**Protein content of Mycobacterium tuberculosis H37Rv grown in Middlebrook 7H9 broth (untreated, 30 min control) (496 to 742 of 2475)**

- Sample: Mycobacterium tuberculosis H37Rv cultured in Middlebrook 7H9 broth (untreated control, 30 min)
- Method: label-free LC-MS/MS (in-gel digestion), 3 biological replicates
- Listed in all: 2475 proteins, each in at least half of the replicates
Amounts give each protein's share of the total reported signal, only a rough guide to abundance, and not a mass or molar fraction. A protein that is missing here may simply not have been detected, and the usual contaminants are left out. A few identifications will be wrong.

{"gene": "fabD", "protein_name": "Malonyl CoA-acyl carrier protein transacylase", "abundance (%)": 0.037}
{"gene": "pknG", "protein_name": "Serine/threonine-protein kinase PknG", "abundance (%)": 0.037}
{"gene": "Rv0466", "protein_name": "Conserved protein", "abundance (%)": 0.037}
{"gene": "rne", "protein_name": "Ribonuclease E", "abundance (%)": 0.037}
{"gene": "purL", "protein_name": "Phosphoribosylformylglycinamidine synthase subunit PurL", "abundance (%)": 0.037}
{"gene": "hemD", "protein_name": "Probable uroporphyrin-III C-methyltransferase HemD (Uroporphyrinogen III methylase) (Urogen III methylase) (SUMT) (Urogen III methylase) (UROM)", "abundance (%)": 0.037}
{"gene": "clpX", "protein_name": "ATP-dependent Clp protease ATP-binding subunit ClpX", "abundance (%)": 0.037}
{"gene": "Rv0801", "protein_name": "Conserved protein", "abundance (%)": 0.037}
{"gene": "Rv1178", "protein_name": "Probable aminotransferase Rv1178", "abundance (%)": 0.037}
{"gene": "Rv0686", "protein_name": "Probable membrane protein", "abundance (%)": 0.037}
{"gene": "ppiB", "protein_name": "Probable peptidyl-prolyl cis-trans isomerase B", "abundance (%)": 0.036}
{"gene": "rpmA", "protein_name": "Large ribosomal subunit protein bL27", "abundance (%)": 0.036}
{"gene": "ahpD", "protein_name": "Alkyl hydroperoxide reductase AhpD", "abundance (%)": 0.036}
{"gene": "dapB", "protein_name": "4-hydroxy-tetrahydrodipicolinate reductase", "abundance (%)": 0.036}
{"gene": "pafA", "protein_name": "Pup--protein ligase", "abundance (%)": 0.036}
{"gene": "fabG5", "protein_name": "Probable short-chain type dehydrogenase/reductase", "abundance (%)": 0.036}
{"gene": "arcA", "protein_name": "Arginine deiminase", "abundance (%)": 0.036}
{"gene": "Rv1006", "protein_name": "Secreted protein", "abundance (%)": 0.036}
{"gene": "dgt", "protein_name": "Deoxyguanosinetriphosphate triphosphohydrolase-like protein", "abundance (%)": 0.035}
{"gene": "Rv2927c", "protein_name": "Uncharacterized protein Rv2927c", "abundance (%)": 0.035}
{"gene": "rpoZ", "protein_name": "DNA-directed RNA polymerase subunit omega", "abundance (%)": 0.035}
{"gene": "mpa", "protein_name": "Proteasome-associated ATPase", "abundance (%)": 0.035}
{"gene": "rpe", "protein_name": "Ribulose-phosphate 3-epimerase", "abundance (%)": 0.035}
{"gene": "ppsA", "protein_name": "Phenolphthiocerol/phthiocerol polyketide synthase subunit A", "abundance (%)": 0.035}
{"gene": "echA8", "protein_name": "Probable enoyl-CoA hydratase EchA8", "abundance (%)": 0.035}
{"gene": "ilvE", "protein_name": "Branched-chain-amino-acid aminotransferase", "abundance (%)": 0.035}
{"gene": "Rv2229c", "protein_name": "Uncharacterized protein Rv2229c", "abundance (%)": 0.035}
{"gene": "qcrC", "protein_name": "Cytochrome bc1 complex cytochrome c subunit", "abundance (%)": 0.035}
{"gene": "sppA", "protein_name": "Possible protease IV SppA (Endopeptidase IV) (Signal peptide peptidase)", "abundance (%)": 0.035}
{"gene": "Rv0613c", "protein_name": "Uncharacterized protein", "abundance (%)": 0.035}
{"gene": "lpqL", "protein_name": "Probable lipoprotein aminopeptidase LpqL", "abundance (%)": 0.035}
{"gene": "Rv3368c", "protein_name": "Possible oxidoreductase", "abundance (%)": 0.034}
{"gene": "Rv1683", "protein_name": "Possible bifunctional enzyme long-chain acyl-CoA synthase and lipase", "abundance (%)": 0.034}
{"gene": "mmsA", "protein_name": "Probable methylmalonate-semialdehyde dehydrogenase MmsA (Methylmalonic acid semialdehyde dehydrogenase) (MMSDH)", "abundance (%)": 0.034}
{"gene": "lpqN", "protein_name": "Lipoprotein LpqN", "abundance (%)": 0.034}
{"gene": "nuoE", "protein_name": "NADH-quinone oxidoreductase subunit E", "abundance (%)": 0.034}
{"gene": "pheT", "protein_name": "Phenylalanine--tRNA ligase beta subunit", "abundance (%)": 0.034}
{"gene": "infA", "protein_name": "Translation initiation factor IF-1", "abundance (%)": 0.034}
{"gene": "hpf", "protein_name": "Ribosome hibernation promotion factor", "abundance (%)": 0.034}
{"gene": "lexA", "protein_name": "LexA repressor", "abundance (%)": 0.034}
{"gene": "coaBC", "protein_name": "Coenzyme A biosynthesis bifunctional protein CoaBC", "abundance (%)": 0.034}
{"gene": "menJ", "protein_name": "Menaquinone reductase", "abundance (%)": 0.034}
{"gene": "lysS1", "protein_name": "Lysine--tRNA ligase 1", "abundance (%)": 0.033}
{"gene": "Rv0464c", "protein_name": "Conserved protein", "abundance (%)": 0.033}
{"gene": "Rv1220c", "protein_name": "Probable O-methyltransferase Rv1220c", "abundance (%)": 0.033}
{"gene": "dapA", "protein_name": "4-hydroxy-tetrahydrodipicolinate synthase", "abundance (%)": 0.033}
{"gene": "Rv3292", "protein_name": "2-oxoadipate dioxygenase/decarboxylase", "abundance (%)": 0.033}
{"gene": "fgd1", "protein_name": "F420-dependent glucose-6-phosphate dehydrogenase", "abundance (%)": 0.033}
{"gene": "mprA", "protein_name": "Response regulator MprA", "abundance (%)": 0.033}
{"gene": "cwsA", "protein_name": "Cell wall synthesis protein CwsA", "abundance (%)": 0.033}
{"gene": "lipE", "protein_name": "Probable lipase LipE", "abundance (%)": 0.033}
{"gene": "fadD25", "protein_name": "Putative fatty-acid--CoA ligase fadD25", "abundance (%)": 0.033}
{"gene": "rpsL", "protein_name": "Small ribosomal subunit protein uS12", "abundance (%)": 0.033}
{"gene": "ctpC", "protein_name": "Manganese-exporting P-type ATPase", "abundance (%)": 0.032}
{"gene": "grcC1", "protein_name": "Nonaprenyl diphosphate synthase", "abundance (%)": 0.032}
{"gene": "Rv0007", "protein_name": "Uncharacterized protein Rv0007", "abundance (%)": 0.032}
{"gene": "Rv1855c", "protein_name": "Possible oxidoreductase", "abundance (%)": 0.032}
{"gene": "Rv1194c", "protein_name": "Conserved protein", "abundance (%)": 0.032}
{"gene": "prcA", "protein_name": "Proteasome subunit alpha", "abundance (%)": 0.032}
{"gene": "Rv0180c", "protein_name": "Probable conserved transmembrane protein", "abundance (%)": 0.032}
{"gene": "mviN", "protein_name": "Probable peptidoglycan biosynthesis protein MviN", "abundance (%)": 0.032}
{"gene": "pntB", "protein_name": "NAD(P) transhydrogenase subunit beta", "abundance (%)": 0.032}
{"gene": "mmaA3", "protein_name": "Methoxy mycolic acid synthase MmaA3", "abundance (%)": 0.032}
{"gene": "Rv1191", "protein_name": "Conserved protein", "abundance (%)": 0.032}
{"gene": "prfB", "protein_name": "Peptide chain release factor 2", "abundance (%)": 0.032}
{"gene": "ribH", "protein_name": "6,7-dimethyl-8-ribityllumazine synthase", "abundance (%)": 0.032}
{"gene": "sodC", "protein_name": "Superoxide dismutase [Cu-Zn]", "abundance (%)": 0.032}
{"gene": "fadD36", "protein_name": "Probable fatty-acid-CoA ligase FadD36 (Fatty-acid-CoA synthetase) (Fatty-acid-CoA synthase)", "abundance (%)": 0.031}
{"gene": "fadE2", "protein_name": "Probable acyl-CoA dehydrogenase FadE2", "abundance (%)": 0.031}
{"gene": "Rv0146", "protein_name": "Putative S-adenosyl-L-methionine-dependent methyltransferase Rv0146", "abundance (%)": 0.031}
{"gene": "nuoC", "protein_name": "NADH-quinone oxidoreductase subunit C", "abundance (%)": 0.031}
{"gene": "Rv0854", "protein_name": "Conserved protein", "abundance (%)": 0.031}
{"gene": "Rv0576", "protein_name": "Probable transcriptional regulatory protein (Possibly ArsR-family)", "abundance (%)": 0.031}
{"gene": "Rv0042c", "protein_name": "Possible transcriptional regulatory protein (Probably MarR-family)", "abundance (%)": 0.031}
{"gene": "dop", "protein_name": "Pup deamidase/depupylase", "abundance (%)": 0.031}
{"gene": "ilvH", "protein_name": "Putative acetolactate synthase small subunit", "abundance (%)": 0.031}
{"gene": "manA", "protein_name": "Probable mannose-6-phosphate isomerase ManA (Phosphomannose isomerase) (Phosphomannoisomerase) (PMI) (Phosphohexoisomerase) (Phosphohexomutase)", "abundance (%)": 0.031}
{"gene": "Rv1109c", "protein_name": "Uncharacterized protein Rv1109c", "abundance (%)": 0.031}
{"gene": "Rv2285", "protein_name": "Putative diacyglycerol O-acyltransferase Rv2285", "abundance (%)": 0.031}
{"gene": "Rv2449c", "protein_name": "Putative trans-acting enoyl reductase Rv2449c", "abundance (%)": 0.031}
{"gene": "pks16", "protein_name": "Putative ligase Rv1013", "abundance (%)": 0.031}
{"gene": "echA5", "protein_name": "Probable enoyl-CoA hydratase EchA5 (Enoyl hydrase) (Unsaturated acyl-CoA hydratase) (Crotonase)", "abundance (%)": 0.031}
{"gene": "ribD", "protein_name": "Riboflavin biosynthesis protein RibD", "abundance (%)": 0.031}
{"gene": "Rv2219", "protein_name": "Uncharacterized protein Rv2219", "abundance (%)": 0.031}
{"gene": "Rv2172c", "protein_name": "Conserved protein", "abundance (%)": 0.031}
{"gene": "fadE7", "protein_name": "Acyl-CoA dehydrogenase FadE7", "abundance (%)": 0.031}
{"gene": "nusA", "protein_name": "Transcription termination/antitermination protein NusA", "abundance (%)": 0.03}
{"gene": "Rv0654", "protein_name": "Carotenoid cleavage oxygenase", "abundance (%)": 0.03}
{"gene": "eccD5", "protein_name": "ESX-5 secretion system protein EccD5", "abundance (%)": 0.03}
{"gene": "Rv1466", "protein_name": "Conserved protein", "abundance (%)": 0.03}
{"gene": "glf", "protein_name": "UDP-galactopyranose mutase", "abundance (%)": 0.03}
{"gene": "Rv3401", "protein_name": "Uncharacterized glycosyl hydrolase Rv3401", "abundance (%)": 0.03}
{"gene": "Rv1676", "protein_name": "Uncharacterized protein", "abundance (%)": 0.03}
{"gene": "eis", "protein_name": "N-acetyltransferase Eis", "abundance (%)": 0.03}
{"gene": "iniA", "protein_name": "Isoniazid-induced protein IniA", "abundance (%)": 0.03}
{"gene": "Rv0068", "protein_name": "Probable oxidoreductase", "abundance (%)": 0.03}
{"gene": "purM", "protein_name": "Phosphoribosylformylglycinamidine cyclo-ligase", "abundance (%)": 0.03}
{"gene": "pcnA", "protein_name": "Probable poly(A) polymerase PcnA (Polynucleotide adenylyltransferase) (NTP polymerase) (RNA adenylating enzyme) (Poly(A) polymerase)", "abundance (%)": 0.03}
{"gene": "Rv3816c", "protein_name": "Possible acyltransferase", "abundance (%)": 0.03}
{"gene": "Rv1463", "protein_name": "Probable conserved ATP-binding protein ABC transporter", "abundance (%)": 0.029}
{"gene": "glpD2", "protein_name": "Glycerol-3-phosphate dehydrogenase 2", "abundance (%)": 0.029}
{"gene": "Rv1780", "protein_name": "Conserved protein", "abundance (%)": 0.029}
{"gene": "pstB2", "protein_name": "Phosphate import ATP-binding protein PstB 2", "abundance (%)": 0.029}
{"gene": "prrB", "protein_name": "Sensor-type histidine kinase PrrB", "abundance (%)": 0.029}
{"gene": "Rv1480", "protein_name": "Uncharacterized protein Rv1480", "abundance (%)": 0.029}
{"gene": "polA", "protein_name": "DNA polymerase I", "abundance (%)": 0.029}
{"gene": "purB", "protein_name": "Adenylosuccinate lyase", "abundance (%)": 0.029}
{"gene": "pyrH", "protein_name": "Uridylate kinase", "abundance (%)": 0.029}
{"gene": "acsA", "protein_name": "Acetyl-coenzyme A synthetase", "abundance (%)": 0.029}
{"gene": "Rv2216", "protein_name": "Epimerase family protein Rv2216", "abundance (%)": 0.029}
{"gene": "Rv0439c", "protein_name": "Probable dehydrogenase/reductase", "abundance (%)": 0.029}
{"gene": "Rv3671c", "protein_name": "Serine protease Rv3671c", "abundance (%)": 0.029}
{"gene": "Rv1593c", "protein_name": "Conserved protein", "abundance (%)": 0.028}
{"gene": "Rv2895c", "protein_name": "Uncharacterized protein Rv2895c", "abundance (%)": 0.028}
{"gene": "argB", "protein_name": "Acetylglutamate kinase", "abundance (%)": 0.028}
{"gene": "Rv2993c", "protein_name": "Protein Rv2993c", "abundance (%)": 0.028}
{"gene": "bkdC", "protein_name": "Dihydrolipoyllysine-residue acyltransferase component of branched-chain alpha-ketoacid dehydrogenase complex", "abundance (%)": 0.028}
{"gene": "dapE", "protein_name": "Putative succinyl-diaminopimelate desuccinylase DapE", "abundance (%)": 0.028}
{"gene": "embR", "protein_name": "Transcriptional regulatory protein EmbR", "abundance (%)": 0.028}
{"gene": "espI", "protein_name": "ESX-1 secretion-associated protein EspI", "abundance (%)": 0.028}
{"gene": "rpmD", "protein_name": "Large ribosomal subunit protein uL30", "abundance (%)": 0.028}
{"gene": "purC", "protein_name": "Phosphoribosylaminoimidazole-succinocarboxamide synthase", "abundance (%)": 0.028}
{"gene": "folD", "protein_name": "Bifunctional protein FolD", "abundance (%)": 0.028}
{"gene": "dnaA", "protein_name": "Chromosomal replication initiator protein DnaA", "abundance (%)": 0.028}
{"gene": "Rv1598c", "protein_name": "Conserved protein", "abundance (%)": 0.028}
{"gene": "aroA", "protein_name": "3-phosphoshikimate 1-carboxyvinyltransferase", "abundance (%)": 0.028}
{"gene": "atsG", "protein_name": "Probable sulfatase", "abundance (%)": 0.028}
{"gene": "trpS", "protein_name": "Tryptophan--tRNA ligase", "abundance (%)": 0.028}
{"gene": "dnaX", "protein_name": "DNA polymerase III subunit gamma/tau", "abundance (%)": 0.028}
{"gene": "menB", "protein_name": "1,4-dihydroxy-2-naphthoyl-CoA synthase", "abundance (%)": 0.028}
{"gene": "Rv1106c", "protein_name": "3 beta-hydroxysteroid dehydrogenase/Delta 5-->4-isomerase", "abundance (%)": 0.028}
{"gene": "ndhA", "protein_name": "Type II NADH:quinone oxidoreductase NdhA", "abundance (%)": 0.027}
{"gene": "ispD", "protein_name": "2-C-methyl-D-erythritol 4-phosphate cytidylyltransferase", "abundance (%)": 0.027}
{"gene": "lppZ", "protein_name": "Probable conserved lipoprotein LppZ", "abundance (%)": 0.027}
{"gene": "cysK1", "protein_name": "O-acetylserine sulfhydrylase", "abundance (%)": 0.027}
{"gene": "Rv3237c", "protein_name": "Conserved protein", "abundance (%)": 0.027}
{"gene": "khpA", "protein_name": "RNA-binding protein KhpA", "abundance (%)": 0.027}
{"gene": "Rv3295", "protein_name": "Probable transcriptional regulatory protein (Probably TetR-family)", "abundance (%)": 0.027}
{"gene": "nuoB", "protein_name": "NADH-quinone oxidoreductase subunit B", "abundance (%)": 0.027}
{"gene": "ilvB1", "protein_name": "Acetolactate synthase large subunit IlvB1", "abundance (%)": 0.027}
{"gene": "lprF", "protein_name": "Putative diacylated glycolipid transporter LprF", "abundance (%)": 0.027}
{"gene": "leuS", "protein_name": "Leucine--tRNA ligase", "abundance (%)": 0.027}
{"gene": "Rv3200c", "protein_name": "Possible transmembrane cation transporter", "abundance (%)": 0.027}
{"gene": "valS", "protein_name": "Valine--tRNA ligase", "abundance (%)": 0.027}
{"gene": "rskA", "protein_name": "Anti-sigma-K factor RskA", "abundance (%)": 0.027}
{"gene": "Rv1978", "protein_name": "Conserved protein", "abundance (%)": 0.027}
{"gene": "Rv2406c", "protein_name": "Conserved protein", "abundance (%)": 0.027}
{"gene": "Rv0571c", "protein_name": "Putative phosphoribosyl transferase Rv0571c", "abundance (%)": 0.027}
{"gene": "Rv0795", "protein_name": "Insertion element IS6110 uncharacterized 12.0 kDa protein", "abundance (%)": 0.026}
{"gene": "infC", "protein_name": "Translation initiation factor IF-3", "abundance (%)": 0.026}
{"gene": "purQ", "protein_name": "Phosphoribosylformylglycinamidine synthase subunit PurQ", "abundance (%)": 0.026}
{"gene": "mymT", "protein_name": "Metallothionein", "abundance (%)": 0.026}
{"gene": "rraA", "protein_name": "Putative 4-hydroxy-4-methyl-2-oxoglutarate aldolase", "abundance (%)": 0.026}
{"gene": "pdxH", "protein_name": "Pyridoxine 5'-phosphate oxidase", "abundance (%)": 0.026}
{"gene": "Rv2731", "protein_name": "Conserved alanine and arginine rich protein", "abundance (%)": 0.026}
{"gene": "Rv1159A", "protein_name": "Putative pterin-4-alpha-carbinolamine dehydratase", "abundance (%)": 0.026}
{"gene": "Rv1865c", "protein_name": "Probable short-chain type dehydrogenase", "abundance (%)": 0.026}
{"gene": "phoU1", "protein_name": "Phosphate-specific transport system accessory protein PhoU homolog 1", "abundance (%)": 0.026}
{"gene": "apt", "protein_name": "Adenine phosphoribosyltransferase", "abundance (%)": 0.026}
{"gene": "zmp1", "protein_name": "Probable zinc metalloprotease Zmp1", "abundance (%)": 0.026}
{"gene": "phoU2", "protein_name": "Phosphate-specific transport system accessory protein PhoU homolog 2", "abundance (%)": 0.026}
{"gene": "Rv0634A", "protein_name": "Uncharacterized protein Rv0634A", "abundance (%)": 0.026}
{"gene": "rbpA", "protein_name": "RNA polymerase-binding protein RbpA", "abundance (%)": 0.026}
{"gene": "purA", "protein_name": "Adenylosuccinate synthetase", "abundance (%)": 0.026}
{"gene": "Rv3669", "protein_name": "Probable conserved transmembrane protein", "abundance (%)": 0.026}
{"gene": "thrS", "protein_name": "Threonine--tRNA ligase", "abundance (%)": 0.026}
{"gene": "Rv3090", "protein_name": "Protease Rv3090", "abundance (%)": 0.026}
{"gene": "tgs4", "protein_name": "Probable diacyglycerol O-acyltransferase Tgs4", "abundance (%)": 0.026}
{"gene": "sdhA", "protein_name": "Succinate dehydrogenase flavoprotein subunit", "abundance (%)": 0.026}
{"gene": "Rv2074", "protein_name": "F420H(2)-dependent biliverdin reductase", "abundance (%)": 0.026}
{"gene": "Rv3143", "protein_name": "Uncharacterized response regulatory protein Rv3143", "abundance (%)": 0.026}
{"gene": "Rv1638A", "protein_name": "Phage shock protein A (IM30)", "abundance (%)": 0.026}
{"gene": "ctaD", "protein_name": "Probable cytochrome c oxidase subunit 1", "abundance (%)": 0.026}
{"gene": "nadA", "protein_name": "Quinolinate synthase", "abundance (%)": 0.025}
{"gene": "mce1B", "protein_name": "Mce-family protein Mce1B", "abundance (%)": 0.025}
{"gene": "Rv1260", "protein_name": "Uncharacterized protein Rv1260", "abundance (%)": 0.025}
{"gene": "Rv2565", "protein_name": "Uncharacterized NTE family protein Rv2565", "abundance (%)": 0.025}
{"gene": "proC", "protein_name": "Pyrroline-5-carboxylate reductase", "abundance (%)": 0.025}
{"gene": "Rv3661", "protein_name": "Probable phosphatase Rv3661", "abundance (%)": 0.025}
{"gene": "mrp", "protein_name": "Iron-sulfur cluster carrier protein", "abundance (%)": 0.025}
{"gene": "mce1F", "protein_name": "Mce-family protein Mce1F", "abundance (%)": 0.025}
{"gene": "pca", "protein_name": "Pyruvate carboxylase", "abundance (%)": 0.025}
{"gene": "Rv3197", "protein_name": "Probable conserved ATP-binding protein ABC transporter", "abundance (%)": 0.025}
{"gene": "Rv0144", "protein_name": "Probable transcriptional regulatory protein (Possibly TetR-family)", "abundance (%)": 0.025}
{"gene": "Rv0207c", "protein_name": "NYN domain-containing protein", "abundance (%)": 0.025}
{"gene": "Rv0332", "protein_name": "Conserved protein", "abundance (%)": 0.025}
{"gene": "Rv3688c", "protein_name": "Conserved protein", "abundance (%)": 0.025}
{"gene": "Rv2315c", "protein_name": "Conserved protein", "abundance (%)": 0.025}
{"gene": "fadE36", "protein_name": "Possible acyl-CoA dehydrogenase FadE36", "abundance (%)": 0.025}
{"gene": "Rv0500A", "protein_name": "Putative DNA-binding protein Rv0500A", "abundance (%)": 0.025}
{"gene": "citA", "protein_name": "Putative citrate synthase 2", "abundance (%)": 0.025}
{"gene": "Rv3726", "protein_name": "Possible dehydrogenase", "abundance (%)": 0.025}
{"gene": "Rv0954", "protein_name": "34 kDa antigenic protein homolog", "abundance (%)": 0.025}
{"gene": "ligA", "protein_name": "DNA ligase A", "abundance (%)": 0.025}
{"gene": "lipM", "protein_name": "Probable carboxylic ester hydrolase LipM", "abundance (%)": 0.025}
{"gene": "hisS", "protein_name": "Histidine--tRNA ligase", "abundance (%)": 0.024}
{"gene": "cut2", "protein_name": "Probable carboxylesterase Culp2", "abundance (%)": 0.024}
{"gene": "Rv0044c", "protein_name": "Possible oxidoreductase", "abundance (%)": 0.024}
{"gene": "kdc", "protein_name": "Alpha-keto-acid decarboxylase", "abundance (%)": 0.024}
{"gene": "adhD", "protein_name": "Putative alcohol dehydrogenase D", "abundance (%)": 0.024}
{"gene": "ggtB", "protein_name": "Probable gamma-glutamyltranspeptidase GgtB (Gamma-glutamyltransferase) (Glutamyl transpeptidase)", "abundance (%)": 0.024}
{"gene": "serS", "protein_name": "Serine--tRNA ligase", "abundance (%)": 0.024}
{"gene": "fabG3", "protein_name": "3-alpha-(or 20-beta)-hydroxysteroid dehydrogenase", "abundance (%)": 0.024}
{"gene": "dnaJ2", "protein_name": "Chaperone protein DnaJ 2", "abundance (%)": 0.024}
{"gene": "accE5", "protein_name": "Biotin-dependent acetyl-/propionyl-coenzyme A carboxylase epsilon subunit", "abundance (%)": 0.024}
{"gene": "thiC", "protein_name": "Phosphomethylpyrimidine synthase", "abundance (%)": 0.024}
{"gene": "hisB", "protein_name": "Imidazoleglycerol-phosphate dehydratase", "abundance (%)": 0.024}
{"gene": "Rv1301", "protein_name": "Putative threonylcarbamoyl-AMP synthase", "abundance (%)": 0.024}
{"gene": "ctpV", "protein_name": "Probable copper-exporting P-type ATPase V", "abundance (%)": 0.024}
{"gene": "phoH2", "protein_name": "Protein PhoH2", "abundance (%)": 0.024}
{"gene": "Rv1513", "protein_name": "Conserved protein", "abundance (%)": 0.024}
{"gene": "Rv0825c", "protein_name": "Conserved protein", "abundance (%)": 0.024}
{"gene": "espC", "protein_name": "ESX-1 secretion-associated protein EspC", "abundance (%)": 0.024}
{"gene": "mce1D", "protein_name": "Mce-family protein Mce1D", "abundance (%)": 0.024}
{"gene": "pstS3", "protein_name": "Phosphate-binding protein PstS 3", "abundance (%)": 0.024}
{"gene": "end", "protein_name": "Probable endonuclease 4", "abundance (%)": 0.023}
{"gene": "Rv3788", "protein_name": "Uncharacterized protein Rv3788", "abundance (%)": 0.023}
{"gene": "gnd2", "protein_name": "Probable 6-phosphogluconate dehydrogenase,decarboxylating Gnd2", "abundance (%)": 0.023}
{"gene": "eccB1", "protein_name": "ESX-1 secretion system ATPase EccB1", "abundance (%)": 0.023}
{"gene": "cysS", "protein_name": "Cysteine--tRNA ligase", "abundance (%)": 0.023}
{"gene": "bfr", "protein_name": "Bacterioferritin BfrA", "abundance (%)": 0.023}
{"gene": "tatA", "protein_name": "Sec-independent protein translocase protein TatA", "abundance (%)": 0.023}
{"gene": "Rv0547c", "protein_name": "Fatty acyl-CoA reductase Rv0547c", "abundance (%)": 0.023}
{"gene": "Rv2003c", "protein_name": "Uncharacterized protein Rv2003c", "abundance (%)": 0.023}
{"gene": "aroC", "protein_name": "Chorismate synthase", "abundance (%)": 0.023}
{"gene": "purK", "protein_name": "N5-carboxyaminoimidazole ribonucleotide synthase", "abundance (%)": 0.023}
{"gene": "purD", "protein_name": "Phosphoribosylamine--glycine ligase", "abundance (%)": 0.023}
{"gene": "ilvA", "protein_name": "L-threonine dehydratase biosynthetic IlvA", "abundance (%)": 0.023}
{"gene": "PPE20", "protein_name": "Uncharacterized PPE family protein PPE20", "abundance (%)": 0.023}
{"gene": "ftsH", "protein_name": "ATP-dependent zinc metalloprotease FtsH", "abundance (%)": 0.023}
{"gene": "Rv2520c", "protein_name": "Possible conserved membrane protein", "abundance (%)": 0.023}
{"gene": "ftsY", "protein_name": "Signal recognition particle receptor FtsY", "abundance (%)": 0.023}
{"gene": "nuoD", "protein_name": "NADH-quinone oxidoreductase subunit D", "abundance (%)": 0.023}
{"gene": "treS", "protein_name": "Trehalose synthase/amylase TreS", "abundance (%)": 0.023}
{"gene": "Rv3169", "protein_name": "Conserved protein", "abundance (%)": 0.023}
{"gene": "ftsZ", "protein_name": "Cell division protein FtsZ", "abundance (%)": 0.023}
{"gene": "fadB4", "protein_name": "Probable NADPH quinone oxidoreductase FadB4 (NADPH:quinone reductase) (Zeta-crystallin)", "abundance (%)": 0.023}
{"gene": "Rv2466c", "protein_name": "Thioredoxin-like reductase Rv2466c", "abundance (%)": 0.023}
{"gene": "Rv2182c", "protein_name": "1-acylglycerol-3-phosphate O-acyltransferase", "abundance (%)": 0.023}
{"gene": "PPE18", "protein_name": "PPE family protein PPE18", "abundance (%)": 0.022}
{"gene": "lprK", "protein_name": "Possible Mce-family lipoprotein LprK (Mce-family lipoprotein Mce1E)", "abundance (%)": 0.022}
{"gene": "I6YGX2", "protein_name": "Uncharacterized protein", "abundance (%)": 0.022}
{"gene": "hisC", "protein_name": "Histidinol-phosphate aminotransferase", "abundance (%)": 0.022}
{"gene": "glfT2", "protein_name": "Galactofuranosyltransferase GlfT2", "abundance (%)": 0.022}
{"gene": "metB", "protein_name": "Cystathionine gamma-synthase", "abundance (%)": 0.022}
{"gene": "pepD", "protein_name": "Serine protease PepD", "abundance (%)": 0.022}
{"gene": "trxB", "protein_name": "Thioredoxin reductase", "abundance (%)": 0.022}